**Cytochrome b6 (petB) in Oryza sativa**

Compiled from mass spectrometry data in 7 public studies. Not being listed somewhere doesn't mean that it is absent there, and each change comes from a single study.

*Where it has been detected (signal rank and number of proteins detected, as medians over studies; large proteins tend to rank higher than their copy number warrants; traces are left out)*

- leaf — #370 of 7700 (4 studies, 210 to 1700)
- shoot — #1000 of 4300 (1 study)
- shoot (Oryza sativa with Rhizoctonia solani) — #1100 of 4300 (1 study)
- seedling — #2100 of 4200 (1 study)
- seed — #2700 of 6000 (1 study)

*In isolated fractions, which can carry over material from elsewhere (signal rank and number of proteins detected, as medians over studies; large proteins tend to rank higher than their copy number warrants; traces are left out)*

- chloroplasts, membranes — #78 of 440 (1 study)
- shoot, extracellular vesicles (Oryza sativa with Rhizoctonia solani) — #300 of 3300 (1 study)
- shoot, extracellular vesicles — #350 of 3900 (1 study)

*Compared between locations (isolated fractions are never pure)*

- seed vs leaf [Oryza sativa]: 8x lower (n=3)